## Rattus norvegicus Helz2 (3'-5' exoribonuclease HELZ2) [D4ADC2]

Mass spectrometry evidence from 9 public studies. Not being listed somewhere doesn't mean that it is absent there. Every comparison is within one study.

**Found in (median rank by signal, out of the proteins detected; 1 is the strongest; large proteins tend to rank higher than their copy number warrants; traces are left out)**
liver  rank 2300 of 4100 (5 studies, 1200 to 2400)
NR8383 cells  rank 3800 of 6000 (1 study)
INS-1E cells  rank 6400 of 10000 (1 study)

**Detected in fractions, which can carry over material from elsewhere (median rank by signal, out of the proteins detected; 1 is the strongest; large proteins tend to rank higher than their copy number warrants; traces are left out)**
liver, microsomes  rank 200 of 5400 (1 study)

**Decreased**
colonic epithelial cells isolated from male Wistar Munich rats; bile acid diet (1% w/w, 10 days) vs control diet: 1.3× (n=5)

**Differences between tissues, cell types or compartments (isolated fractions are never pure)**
Rattus norvegicus INS-1E cells; nucleus vs total lysate: 2.1× higher (n=3)